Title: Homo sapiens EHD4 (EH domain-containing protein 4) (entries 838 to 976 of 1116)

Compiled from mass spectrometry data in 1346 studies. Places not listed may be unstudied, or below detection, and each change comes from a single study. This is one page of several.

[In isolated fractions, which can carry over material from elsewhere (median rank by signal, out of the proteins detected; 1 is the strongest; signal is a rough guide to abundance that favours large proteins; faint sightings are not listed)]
engineered vascular tissue, ECM-enriched extract (guanidine); rank 1300 of 7800 (1 study)
Jurkat cells, extracellular vesicles; rank 940 of 4100 (2 studies, 700 to 1200)
IMR-90 cells, soluble fraction; rank 1300 of 7100 (1 study)
IMR-90 cells, insoluble fraction; rank 1300 of 7300 (1 study)
virions (Zaire ebolavirus with Homo sapiens); rank 920 of 3300 (1 study)
HEK293T cells, microsomes; rank 1300 of 6400 (1 study)
HCT116 cells, membranes; rank 1000 of 3800 (1 study)
rhabdomyosarcoma cells, membranes; rank 1100 of 4500 (1 study)
engineered vascular tissue, soluble extract; rank 1500 of 8100 (1 study)
cerebral cortex, microvessels; rank 1300 of 6100 (1 study)
pancreatic cancer cell lines, cell surface; rank 1000 of 3600 (1 study)
MDA-MB-231 cells, cytosol; rank 1200 of 4200 (1 study)
RPE1 cells, chromatin; rank 1300 of 4600 (1 study)
spinal cord, synaptoneurosomes; rank 1500 of 5500 (1 study)
glioblastoma cells, mitochondria-associated membranes; rank 1800 of 7500 (1 study)
SW480 cells, culture medium; rank 1500 of 5100 (1 study)
A549 cells, early endosomes (Homo sapiens with Influenza A virus); rank 2200 of 7400 (1 study)

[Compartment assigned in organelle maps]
cytoplasm (UniProt gives early endosome membrane and recycling endosome membrane); MRC-5 cells, fibroblasts
cytosol (UniProt gives early endosome membrane and recycling endosome membrane); NCI-H1568 cells, NCI-H1975 cells, NCI-H2009 cells, HFFF2 cells, SGBS adipocytes, SGBS preadipocytes

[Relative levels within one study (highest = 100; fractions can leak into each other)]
thyroid cancer cells 100, kidney cancer cell lines 54, pleura cancer cell lines 48, upper aerodigestive tract cancer cell lines 44, down to bone cancer cell lines 21
ABC-1 cells 100, PC-3 cells 30, RERF-LC-KJ cells 19
HCC1143 cells 100, T47D cells 89, CAL-51 cells 84, BT-20 cells 79, down to MCF7 cells 54
HCC1937 cells 100, MDA-MB-231 cells 80, SUM185PE cells 74, MDA-MB-453 cells 55, down to HCC2157 cells 39
liver sinusoidal endothelial cells 100, Kupffer cells 76, hepatic stellate cells 26, hepatocytes 8
foreskin fibroblasts 100, induced pluripotent stem cells 50, embryoid bodies 33
HT-29 cells 100, RKO cells 58, induced pluripotent stem cells 52
ECRF24 cells 100, Caki-1 cells 45, ACHN cells 37, Caki-2 cells 30, down to A-498 cells 29
EBV B lymphoblastoid cells cell surface 100, KOPN-8 cells cell surface 27, TOM-1 cells cell surface 16, SEM cells cell surface 10, down to RS4;11 cells cell surface 2
SD-1 cells 100, MM1 cells 30, THP-1 cells 28, U-937 cells 27, down to KG-1 cells 1
RPMI-7951 cells 100, SK-MEL-1 cells 47, G-361 cells 23, SK-MEL-3 cells 22, down to SH-4 cells 20
CCRF-SB cells 100, COG-LL-356h cells 92, MHH-CALL-2 cells 80, Kasumi-10 cells 59, down to SUP-B15 cells 6
SU.86.86 cells 100, KYSE-270 cells 53, COR-L24 cells 6, TT cells 5
SK-BR-3 cells membranes 100, PNT2 cells membranes 56, Caco-2 cells membranes 17
HFE cells 100, MKN cells 33, NUGC cells 16
HUVEC 100, iPSC-derived endothelial cells 45, induced pluripotent stem cells 5
fractions of trophectoderm stem cells: extracellular vesicles 100, whole 16, nanovesicles 8
CAL-33 cells 100, SK-N-AS cells 41, HEK293T cells 34, Jurkat cells 13
SNU-387 cells 100, Hep3B cells 63, PH5CH hepatocytes 53, HuH-1 cells 50, down to HepG2 cells 14
LPS141 cells 100, SK-MEL-147 cells 95, A431 cells 91, SK-MEL-2 cells 74, down to K562 cells 13
U266 cells extracellular vesicles 100, MM.1S cells extracellular vesicles 46, H929 cells extracellular vesicles 12
SW1990 cells 100, HPAC cells 65, Panc 10.05 cells 64, PANC-1 cells 53, down to MIA PaCa-2 cells 5
GAMG cells 100, U2OS cells 66, MCF7 cells 30, RKO cells 20, down to A549 cells 12
SNU-387 cells 100, PH5CH-LTm cells 75, PH5CM-LTb1 cells 68, Hep3B cells 63, down to HepG2 cells 15
NCI-H1975 cells culture medium 100, NCI-H1437 cells culture medium 90, NCI-H23 cells culture medium 21
GIN31 cells 100, GIN8 cells 81, astrocytes 74, GIN28 cells 46
astrocytes membranes 100, GIN31 cells membranes 84, GIN8 cells membranes 70, GIN28 cells membranes 32
PANC-1 cells 100, PANC-1 and stellate cell co-culture 73
SK-OV-3 cells 100, ES-2 cells 66, IGROV1 cells 48, NIH:OVCAR-3 cells 46, down to A2780 cells 14
fractions of neural stem cells: cytosol 100, whole 84, nucleus 45
fractions of DiFi cells: extracellular vesicles 100, heavy extracellular vesicles 9
K562 cells 100, MOLM-16 cells 72, NOMO-1 cells 44
MDA-MB-231 cells 100, MCF10A cells 56, BT-549 cells 43
fractions of HEK293T cells: whole 100, microsomes 73, REEP5-positive ER membrane vesicles 58
fractions of HEK293T cells: SEC61b-positive ER membrane vesicles 100, whole 62, microsomes 55
fractions of aorta: whole extract 100, anion exchange late peak 72, anion exchange early peak 46
fractions of MDA-MB-231 cells: small extracellular vesicles 100, large extracellular vesicles 34, motile vesicles 31, blebbisomes 19

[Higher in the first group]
human A375 melanoma cells; CR-1-31-B (10 nM, 36 h) vs DMSO: 1.6× (n=4)
human A549 cells; NS1 G184R vs NS1 G184 virus (dsRNA-binding mutant, F103/M106 background): 1.5× (n=6)
human A549 lung epithelial cells carrying an ISG15-promoter Renilla reporter (AIR cells); IFN-beta deltaS13 10x vs mock: 1.7× (n=3)
human stem cell-derived lung alveolar type II epithelial cells; nsp15 H235A EndoU mutant vs wild-type SARS-CoV-2 (72 h): 2.1× (n=3)
human stem cell-derived lung alveolar type II epithelial cells; nsp15 K290A EndoU mutant vs wild-type SARS-CoV-2 (72 h): 2.4× (n=3)
primary B cells isolated from human peripheral blood and cultured; EBV infection (2 days) vs uninfected: 1.8× (n=3)
primary B cells isolated from human peripheral blood and cultured; EBV infection (4 days) vs uninfected: 2.2× (n=3)
primary B cells isolated from human peripheral blood and cultured; EBV infection (7 days) vs uninfected: 2.1× (n=3)
primary B cells isolated from human peripheral blood and cultured; EBV infection (14 days) vs uninfected: 2× (n=3)
primary B cells isolated from human peripheral blood and cultured; EBV infection (28 days) vs uninfected: 1.8× (n=3)
human Caco-2 cells; TNFa-mix vs untreated: 2.4× (n=6)
human Calu-3 cells; SARS-CoV-2 infection (24 h) vs mock: 1.3× (n=3)
human Calu-3 lung adenocarcinoma cells; ancestral SARS-CoV-2 (3 days) vs UV-inactivated ancestral virus: 1.3× (n=3)
human Calu-3 lung adenocarcinoma cells; ancestral SARS-CoV-2 (3 days) vs not infected: 1.3× (n=3)
human Calu-3 lung adenocarcinoma cells; ancestral SARS-CoV-2 (7 days) vs UV-inactivated ancestral virus: 1.4× (n=3)
human Calu-3 lung adenocarcinoma cells; ancestral SARS-CoV-2 (7 days) vs not infected: 1.4× (n=3)
human Calu-3 lung adenocarcinoma cells; alpha variant SARS-CoV-2 (7 days) vs not infected: 1.4× (n=3)
engineered cardiac microtissues from human embryonic stem cell-derived cardiomyocytes and fibroblasts; hESC-macrophage engraftment vs no macrophages, day 3: 1.9× (n=7)
primary human CD4 T cells; 1000 U interferon-beta vs vehicle at time point 7: 1.6× (n=4)
pan-cytokeratin-positive keratinocytes laser-microdissected from FFPE skin biopsies of people; toxic epidermal necrolysis vs healthy skin: 2.5× (n=5)
esophageal biopsies from humans; Barrett's esophagus vs normal esophagus: 2.4× (n=5)
human HAP1 cells; USP18 knockout vs wild type, both treated with IFN: 10× (n=3)
human HAP1 cells; IFNα2a vs untreated, in USP18 knockout: 30× (n=3)
human HCT116 colorectal cancer cells; BRG1 knockout after 8 months vs early time point: 1.4× (n=2)
lysosomes purified from human HEK293T cells; LYSET knockout vs wild type: 1.8× (n=3)
hepatic progenitor cells (day 9 of differentiation) derived from human embryonic stem cells; HNF4A DNA-binding domain deletion vs wild type, at day 9: 1.6× (n=4)
human HFF-1 foreskin fibroblasts; HCMV infection (48 h) vs mock, in wild-type cells: 1.5× (n=4)
human Huh7.5 hepatoma cells transduced with lentivirus; dengue virus 2 infection vs mock, in empty-vector control cells: 1.9× (n=5)
laser-microdissected inner epidermis (excluding stratum corneum) of human skin biopsies; lesional psoriasis skin vs healthy control skin: 1.6× (n=8)
human iPSC-derived cardiomyocytes; day 60 vs day 5 of maturation, wild type: 5× (n=3)
human iPSC-derived cardiomyocytes; day 60 vs day 5 of maturation, cTnC D65A mutant: 5.9× (n=3)
human iPSC-derived endothelial cells vs human induced pluripotent stem cells; iPSC-derived endothelial cells (day 21) vs undifferentiated iPSCs: 8× (n=3)
human induced pluripotent stem cells differentiated into keratinocytes in culture; day 17 of differentiation vs day 0: 1.6× (n=5)
iPSC-derived neurons expressing FUS-eGFP; 10 nM obatoclax (24 h) vs DMSO, in P525L mutant FUS-eGFP neurons: 6.7×
human Ff-I01 iPSCs differentiated into hepatocyte-like cells in 2D culture; day 21 of differentiation vs day 0 iPSCs: 2.3× (n=3)
human JeKo-1 mantle cell lymphoma cells with CRISPR activation; CTL019 CAR-T cells (3 days) vs no CAR-T cells, non-targeting control: 2.1× (n=3)
human K029A melanoma cells; chronic BRAF-inhibitor resistant vs parental, both DMSO-treated: 2.3× (n=3)
human K562 leukemia cells; CDS2 knockout vs control sgRNA: 1.6× (n=4)
liver tissue from patients with hepatocellular carcinoma; hepatocellular carcinoma tumor vs adjacent non-tumor tissue: 2.3× (n=124)
immune cell-depleted cell pellets (tumor, hepatocyte and stromal cells) from liver tissue of patients with hepatocellular carcinoma; hepatocellular carcinoma tumor vs adjacent non-tumorous liver: 1.7× (n=29)
monocyte-derived myeloid cells from healthy human blood donors vs monocytes from healthy human blood donors; M1 macrophages vs monocytes: 2.5× (n=3)
monocyte-derived myeloid cells from healthy human blood donors vs monocytes from healthy human blood donors; M2 macrophages vs monocytes: 2.8× (n=3)
human MCF7 breast cancer cells; long-term estrogen-deprived (LTED) vs parental, both serum-starved and unstimulated: 2.3× (n=3)
human MCF7 breast cancer cells; long-term estrogen-deprived (LTED) cells in their own estrogen-free medium vs parental cells in normal medium: 2× (n=3)
human MCF7 breast cancer cells; long-term estrogen deprivation vs parental regular medium: 1.9× (n=3)
human MDA-MB-231 breast cancer cells vs human MCF-10A breast epithelial cells; MDA-MB-231 triple-negative breast cancer cells vs non-tumorigenic MCF-10A cells: 1.8× (n=9)
human MO3.13 oligodendroglial cell line; PMA (96 h) vs untreated: 2.2× (n=3)
human MO3.13 oligodendroglial cell line; PMA vs untreated: 2.8× (n=3)
human OCI-Ly18 diffuse large B cell lymphoma cells; EZH2 inhibitor vs DMSO: 1.7× (n=4)
human PANC-1 pancreatic cancer cells; RMC-7977 (168 h) vs DMSO: 1.7× (n=3)
human pancreatic ductal adenocarcinoma cells; JWJ-01-306 (5 days) vs DMSO: 1.5× (n=3)
pancreatic cells differentiated in vitro from human embryonic stem cell line HUES8; day 59 duct-like organoids vs day 13 pancreatic progenitors: 1.5× (n=3)
human PC3 prostate cancer cells vs human RWPE-1 benign prostate epithelial cells; PC3 prostate cancer cells vs benign RWPE-1 cells, both in MEM: 1.9× (n=3)
human RC-K8 lymphoma cell clones; ZNF217 knockout vs wild type: 2.2× (n=4)
human induced pluripotent stem cell-derived retinal pigment epithelium monolayers; 12 h after enzymatic dissociation vs undissociated monolayer: 1.3× (n=3)
human SH-SY5Y neuroblastoma cells; FT671 vs DMSO, undifferentiated: 1.6× (n=3)
human SK-N-SH neuroblastoma cells; Japanese encephalitis virus infection vs mock: 2.4× (n=3)
human THP-1 monocytic cells; interferon alpha (10 ng/mL, 16 h) vs untreated: 1.3× (n=3)
human THP-1 monocytic cells; 40 nM bis-HTE-dd-cGAMP for 18 h vs untreated: 1.9× (n=4)
PMA-differentiated human THP-1 macrophages vs human THP-1 cells; PMA-differentiated M0 macrophages vs undifferentiated THP-1 monocytes: 2.5× (n=3)
human TOV-112D ovarian cancer cells treated with transfection reagent; tRNALeu(TAA) transfection vs no tRNA, both with 100 nM camptothecin: 1.7× (n=3)
extracellular vesicles from human U266 multiple myeloma cells vs extracellular vesicles from human MM.1s multiple myeloma cells; U266 EVs vs MM.1s EVs: 2.3× (n=3)

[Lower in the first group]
human 22Rv1 prostate cancer cells vs human RWPE-1 benign prostate epithelial cells; 22Rv1 prostate cancer cells vs benign RWPE-1 cells, both in MEM: 2.6× (n=3)
extracellular vesicles from culture supernatant of human 786-O luciferase-expressing renal cell carcinoma cells; bone metastatic 786-O BM vs parental 786-O luc: 3.7× (n=3)
adrenal gland tissue from children; adrenocortical tumour vs normal adrenal tissue: 1.9× (n=32)
extracellular vesicles isolated from human amniotic fluid; term vs second trimester gestation: 2.1× (n=6)
human ASC/TERT1 adipose-derived mesenchymal stem cells carrying an empty vector; osteogenic induction for 14 days vs growth medium (day 0), mock control cells: 2.7× (n=3)
human ASC/TERT1 adipose-derived mesenchymal stem cells carrying a control shRNA vector; osteogenic induction for 14 days vs growth medium (day 0), control shRNA cells: 2.6× (n=3)
primary human brain astrocytes cultured from healthy cortical tissue; HIV-1 and SARS-CoV-2 co-infection vs mock: 1.5× (n=3)
conditioned basal media from primary human coronary artery smooth muscle cells; L37AY40A mutant anastellin (30 µM, 24 h) vs untreated: 3× (n=3)
human neural stem cells differentiated in culture for 14 days vs human neural stem cells in culture; 14 days of differentiation (PBS) vs undifferentiated: 2.9× (n=3)
human neocortex-derived neuroepithelial stem cell cultures; 30 days of differentiation vs undifferentiated stem cells: 6.2× (n=3)
human neocortex-derived neuroepithelial stem cell cultures; 60 days of differentiation vs undifferentiated stem cells: 6× (n=3)
human neocortex-derived neuroepithelial stem cell cultures; 90 days of differentiation vs undifferentiated stem cells: 4.6× (n=3)
human neocortex-derived neuroepithelial stem cell cultures; 120 days of differentiation vs undifferentiated stem cells: 9× (n=2)
adipocytes differentiated in culture from stromal vascular fraction cells of human subcutaneous adipose tissue; rosiglitazone vs solvent control: 1.6× (n=7)
embryoid bodies differentiated from human hi12 iPSCs vs human hi12 induced pluripotent stem cells; embryoid bodies vs iPSCs: 1.6× (n=3)
embryoid bodies differentiated from human H9 embryonic stem cells vs human H9 embryonic stem cells; embryoid body differentiation vs undifferentiated stem cells: 1.4× (n=3)
human EW-7 Ewing sarcoma cells with doxycycline-inducible EWSR1-FLI1 shRNA; doxycycline-induced EWSR1-FLI1 knockdown vs untreated: 1.6× (n=3)
microdissected parenchymal regions of pancreas from pancreatic ductal adenocarcinoma patients; neoplastic parenchyma vs histologically healthy acinar parenchyma: 2× (n=9)
laser-microdissected epithelial cells from human fallopian tube lesions and high-grade serous carcinoma; invasive carcinoma vs FOXJ1-negative epithelium: 1.5× (n=6)
frontal cortex tissue homogenates from human donors; cerebral amyloid angiopathy vs non-demented controls (Braak 0-3): 1.7× (n=5)
human induced pluripotent stem cells undergoing hepatogenic differentiation; day 12 of HC3X differentiation vs day 0 undifferentiated: 1.8× (n=4)